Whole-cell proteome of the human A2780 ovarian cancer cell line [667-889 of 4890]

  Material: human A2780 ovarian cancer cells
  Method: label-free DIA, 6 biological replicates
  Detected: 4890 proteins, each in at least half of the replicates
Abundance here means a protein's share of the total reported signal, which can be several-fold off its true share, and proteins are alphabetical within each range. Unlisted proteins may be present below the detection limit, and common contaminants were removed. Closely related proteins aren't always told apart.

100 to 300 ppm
Gene,Protein
ACOT1,Acyl-coenzyme A thioesterase 1
ACTBL2,Beta-actin-like protein 2
ACTN1,Alpha-actinin-1
ACTR2,Actin-related protein 2
ADK,Adenosine kinase
ADPGK,ADP-dependent glucokinase
ADRM1,Proteasomal ubiquitin receptor ADRM1
ADSL,Adenylosuccinate lyase
AIFM1,"Apoptosis-inducing factor 1, mitochondrial"
AIMP2,Aminoacyl tRNA synthase complex-interacting multifunctional protein 2
AKR1B1,Aldo-keto reductase family 1 member B1
ALDH2,"Aldehyde dehydrogenase, mitochondrial"
AP3B1,AP-3 complex subunit beta-1
ARF6,ADP-ribosylation factor 6
ARPC1B,Actin-related protein 2/3 complex subunit 1B
ARPC2,Actin-related protein 2/3 complex subunit 2
ATAD3B/ATAD3A,ATPase family AAA domain-containing protein 3B
ATP5MF,"ATP synthase F(0) complex subunit f, mitochondrial"
ATXN10,Ataxin-10
BAG2,BAG family molecular chaperone regulator 2
BAG6,Large proline-rich protein BAG6
BUB3,Mitotic checkpoint protein BUB3
BZW1,eIF5-mimic protein 2
BZW2,eIF5-mimic protein 1
CALD1,Caldesmon
CAPN1,Calpain-1 catalytic subunit
CAPN2,Calpain-2 catalytic subunit
CAPZA1,F-actin-capping protein subunit alpha-1
CARM1,Histone-arginine methyltransferase CARM1
CBS,Cystathionine beta-synthase
CCAR1,Cell division cycle and apoptosis regulator protein 1
CCAR2,Cell cycle and apoptosis regulator protein 2
CDC123,Translation initiation factor eIF2 assembly protein
CDV3,Protein CDV3 homolog
CFL2,Cofilin-2
CHD1L,Chromodomain-helicase-DNA-binding protein 1-like
CHERP,Calcium homeostasis endoplasmic reticulum protein
CLNS1A,Methylosome subunit pICln
CNDP2,Cytosolic non-specific dipeptidase
COPZ1,Coatomer subunit zeta-1
CORO1B,Coronin-1B
CORO1C,Coronin-1C
COX5A,"Cytochrome c oxidase subunit 5A, mitochondrial"
CPNE3,Copine-3
CPSF6,Cleavage and polyadenylation specificity factor subunit 6
CPSF7,Cleavage and polyadenylation specificity factor subunit 7
CRKL,Crk-like protein
CRYZ,Quinone oxidoreductase
CSDE1,Cold shock domain-containing protein E1
CSNK2B,Casein kinase II subunit beta
CTTN,Src substrate cortactin
CYB5B,Cytochrome b5 type B
DAD1,Dolichyl-diphosphooligosaccharide--protein glycosyltransferase subunit DAD1
DAZAP1,DAZ-associated protein 1
DCTN2,Dynactin subunit 2
DDX1,ATP-dependent RNA helicase DDX1
DDX19A/DDX19B,ATP-dependent RNA helicase DDX19A
DDX42,ATP-dependent RNA helicase DDX42
DHX30,ATP-dependent RNA helicase DHX30
DNM2,Dynamin-2
DSP,Desmoplakin
DTYMK,Thymidylate kinase
ECPAS,Proteasome adapter and scaffold protein ECM29
EIF2B4,Translation initiation factor eIF2B subunit delta
EIF2S2,Eukaryotic translation initiation factor 2 subunit 2
EIF3D,Eukaryotic translation initiation factor 3 subunit D
EIF3E,Eukaryotic translation initiation factor 3 subunit E
EIF3G,Eukaryotic translation initiation factor 3 subunit G
EIF3H,Eukaryotic translation initiation factor 3 subunit H
EIF3J,Eukaryotic translation initiation factor 3 subunit J
EIF3K,Eukaryotic translation initiation factor 3 subunit K
EIF4E,Eukaryotic translation initiation factor 4E
EIF5B,Eukaryotic translation initiation factor 5B
ENAH,Protein enabled homolog
ETFA,"Electron transfer flavoprotein subunit alpha, mitochondrial"
FAF2,FAS-associated factor 2
FDFT1,Squalene synthase
FTSJ3,pre-rRNA 2'-O-ribose RNA methyltransferase FTSJ3
FUBP3,Far upstream element-binding protein 3
GAPVD1,GTPase-activating protein and VPS9 domain-containing protein 1
GBE1,"1,4-alpha-glucan-branching enzyme"
GCSH,"Glycine cleavage system H protein, mitochondrial"
GHITM,Growth hormone-inducible transmembrane protein
GLOD4,Glyoxalase domain-containing protein 4
GLUD1/GLUD2,"Glutamate dehydrogenase 1, mitochondrial"
GNL3,Guanine nucleotide-binding protein-like 3
GPX4,Phospholipid hydroperoxide glutathione peroxidase GPX4
GTPBP4,GTP-binding protein 4
GYS1,"Glycogen [starch] synthase, muscle"
H1-10,Histone H1.10
HCFC1,Host cell factor 1
HDAC1,Histone deacetylase 1
HLA-B,"HLA class I histocompatibility antigen, B alpha chain"
HLA-C,"HLA class I histocompatibility antigen, C alpha chain"
HMGB2,High mobility group protein B2
HNRNPA0,Heterogeneous nuclear ribonucleoprotein A0
HP1BP3,Heterochromatin protein 1-binding protein 3
HPRT1,Hypoxanthine-guanine phosphoribosyltransferase
HSD17B4,Peroxisomal multifunctional enzyme type 2
IMPA1,Inositol monophosphatase 1
IPO7,Importin-7
IPO9,Importin-9
KIF21A,Kinesin-like protein KIF21A
KPNA3,Importin subunit alpha-4
LAMP2,Lysosome-associated membrane glycoprotein 2
LAMTOR1,Ragulator complex protein LAMTOR1
LARP1,La-related protein 1
LIPA,Lysosomal acid lipase/cholesteryl ester hydrolase
LMAN2,Vesicular integral-membrane protein VIP36
LRRC40,Leucine-rich repeat-containing protein 40
LSM7,U6 snRNA-associated Sm-like protein LSm7
MAPK1,Mitogen-activated protein kinase 1
MARS1,"Methionine--tRNA ligase, cytoplasmic"
MAT2B,Methionine adenosyltransferase 2 subunit beta
MATR3,Matrin-3
MCMBP,Mini-chromosome maintenance complex-binding protein
ME2,"NAD-dependent malic enzyme, mitochondrial"
MKI67,Proliferation marker protein Ki-67
MSH6,DNA mismatch repair protein Msh6
MTPN,Myotrophin
MYG1,MYG1 exonuclease
NDUFB11,"NADH dehydrogenase [ubiquinone] 1 beta subcomplex subunit 11, mitochondrial"
NDUFB9,NADH dehydrogenase [ubiquinone] 1 beta subcomplex subunit 9
NDUFV1,"NADH dehydrogenase [ubiquinone] flavoprotein 1, mitochondrial"
NDUFV2,"NADH dehydrogenase [ubiquinone] flavoprotein 2, mitochondrial"
NEDD8,Ubiquitin-like protein NEDD8
NIPSNAP2,Protein NipSnap homolog 2
NRAS/KRAS,GTPase NRas
NRDC,Nardilysin
NSDHL,"Sterol-4-alpha-carboxylate 3-dehydrogenase, decarboxylating"
NSF,Vesicle-fusing ATPase
NUDC,Nuclear migration protein nudC
NUMA1,Nuclear mitotic apparatus protein 1
NUP107,Nuclear pore complex protein Nup107
NUP93,Nuclear pore complex protein Nup93
PAFAH1B1,Platelet-activating factor acetylhydrolase IB subunit beta
PBDC1,Protein PBDC1
PCNP,PEST proteolytic signal-containing nuclear protein
PDAP1,28 kDa heat- and acid-stable phosphoprotein
PELP1,"Proline-, glutamic acid- and leucine-rich protein 1"
PGM3,Phosphoacetylglucosamine mutase
PIK3C2A,Phosphatidylinositol 4-phosphate 3-kinase C2 domain-containing subunit alpha
PLD3,5'-3' exonuclease PLD3
PLOD1,"Procollagen-lysine,2-oxoglutarate 5-dioxygenase 1"
POR,NADPH--cytochrome P450 reductase
PPP1CA,Serine/threonine-protein phosphatase PP1-alpha catalytic subunit
PPP1CC/PPP1CA/PPP1CB,Serine/threonine-protein phosphatase PP1-gamma catalytic subunit
PREP,Prolyl endopeptidase
PRMT5,Protein arginine N-methyltransferase 5
PRPF8,Pre-mRNA-processing-splicing factor 8
PSMB5,Proteasome subunit beta type-5
PSMB9,Proteasome subunit beta type-9
PSMC3,26S proteasome regulatory subunit 6A
PSMC5,26S proteasome regulatory subunit 8
PSMD11,26S proteasome non-ATPase regulatory subunit 11
PSMD3,26S proteasome non-ATPase regulatory subunit 3
PSMD5,26S proteasome non-ATPase regulatory subunit 5
PSMD6,26S proteasome non-ATPase regulatory subunit 6
PSMD7,26S proteasome non-ATPase regulatory subunit 7
PSMG1,Proteasome assembly chaperone 1
PTPA,Serine/threonine-protein phosphatase 2A activator
QARS1,Glutamine--tRNA ligase
RAB2A/RAB2B,Ras-related protein Rab-2A
RAD23A,UV excision repair protein RAD23 homolog A
RANBP3,Ran-binding protein 3
RARS1,"Arginine--tRNA ligase, cytoplasmic"
RBM47,RNA-binding protein 47
RDH14,Retinol dehydrogenase 14
RNH1,Ribonuclease inhibitor
RNPEP,Aminopeptidase B
RPS24,Small ribosomal subunit protein eS24
RTCB,RNA-splicing ligase RtcB homolog
SAFB2,Scaffold attachment factor B2
SAR1A,Small COPII coat GTPase SAR1A
SBDS,Ribosome maturation protein SBDS
SCP2,Sterol carrier protein 2
SEC16A,Protein transport protein Sec16A
SEC61B,Protein transport protein Sec61 subunit beta
SERPINB6,Serpin B6
SF1,Splicing factor 1
SKP1,S-phase kinase-associated protein 1
SLC1A5,Neutral amino acid transporter B(0)
SLC2A3,"Solute carrier family 2, facilitated glucose transporter member 3"
SMARCA5,SWI/SNF-related matrix-associated actin-dependent regulator of chromatin subfamily A member 5
SMC1A,Structural maintenance of chromosomes protein 1A
SNRNP200,U5 small nuclear ribonucleoprotein 200 kDa helicase
SNRNP40,U5 small nuclear ribonucleoprotein 40 kDa protein
SNRPA,U1 small nuclear ribonucleoprotein A
SNX2,Sorting nexin-2
SRSF10,Serine/arginine-rich splicing factor 10
SSBP1,"Single-stranded DNA-binding protein, mitochondrial"
STRAP,Serine-threonine kinase receptor-associated protein
SUCLG1,"Succinate--CoA ligase [ADP/GDP-forming] subunit alpha, mitochondrial"
SUGT1,Protein SGT1 homolog
TAGLN,Transgelin
TAPBP,Tapasin
TCOF1,Treacle protein
TFG,Protein TFG
TMX1,Thioredoxin-related transmembrane protein 1
TOMM22,Mitochondrial import receptor subunit TOM22 homolog
TOMM34,Mitochondrial import receptor subunit TOM34
TOP1,DNA topoisomerase 1
TRAPPC3,Trafficking protein particle complex subunit 3
TRMT112,Multifunctional methyltransferase subunit TRM112-like protein
TUBAL3/TUBA4A/TUBA1C/…,Tubulin alpha chain-like 3
TUBB4B,Tubulin beta-4B chain
UBA2,SUMO-activating enzyme subunit 2
UBE2L3,Ubiquitin-conjugating enzyme E2 L3
UGDH,UDP-glucose 6-dehydrogenase
UGGT1,UDP-glucose:glycoprotein glucosyltransferase 1
UQCRFS1,"Cytochrome b-c1 complex subunit Rieske, mitochondrial"
USO1,General vesicular transport factor p115
VAPA,Vesicle-associated membrane protein-associated protein A
VARS1,Valine--tRNA ligase
VMA21,Vacuolar ATPase assembly integral membrane protein VMA21
VPS26A,Vacuolar protein sorting-associated protein 26A
WDR18,WD repeat-containing protein 18
XPO1,Exportin-1
XPO7,Exportin-7
YWHAH,14-3-3 protein eta
ZC3H11A,Zinc finger CCCH domain-containing protein 11A
ZC3H18,Zinc finger CCCH domain-containing protein 18
ZNF207,BUB3-interacting and GLEBS motif-containing protein ZNF207